FAB1A (1-phosphatidylinositol-3-phosphate 5-kinase FAB1A), Arabidopsis thaliana

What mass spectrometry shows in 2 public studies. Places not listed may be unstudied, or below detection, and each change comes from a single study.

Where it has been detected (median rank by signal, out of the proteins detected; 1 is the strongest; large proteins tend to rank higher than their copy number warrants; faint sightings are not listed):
* seedling — rank 3200 of 5800 (1 study)

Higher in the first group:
* pNHP1 line vs wild type — leaves of 28-day-old Arabidopsis thaliana plants — 1.8× (n=3)
* pNHP2 line vs wild type — leaves of 28-day-old Arabidopsis thaliana plants — 1.7× (n=3)